# Os06g0623300, Os06g0623300 protein in Oryza sativa [Q69U05]

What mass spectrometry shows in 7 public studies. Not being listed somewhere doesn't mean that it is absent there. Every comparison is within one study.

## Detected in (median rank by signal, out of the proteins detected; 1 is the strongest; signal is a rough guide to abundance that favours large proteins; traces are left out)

cultured cells [no. 940 of 1900 (1 study)]
leaf [no. 1900 of 7700 (4 studies, 1200 to 4500)]
seedling [no. 1400 of 4200 (1 study)]
shoot (Oryza sativa with Rhizoctonia solani) [no. 2600 of 4300 (1 study)]
shoot [no. 2900 of 4300 (1 study)]
seed [no. 4200 of 6000 (1 study)]